**Catalase (A0A0D3D7T0) in Brassica oleracea**

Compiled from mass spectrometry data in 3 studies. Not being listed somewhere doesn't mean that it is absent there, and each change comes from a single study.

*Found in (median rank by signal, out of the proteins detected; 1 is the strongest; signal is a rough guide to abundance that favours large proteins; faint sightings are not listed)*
- leaf  rank 42 of 5200 (1 study)
- fermented cabbage (microbial community with Brassica oleracea)  rank 160 of 1000 (1 study)

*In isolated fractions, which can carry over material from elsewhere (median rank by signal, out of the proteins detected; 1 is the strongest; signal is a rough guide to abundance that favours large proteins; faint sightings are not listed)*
- apoplast, extracellular vesicles  rank 56 of 890 (1 study)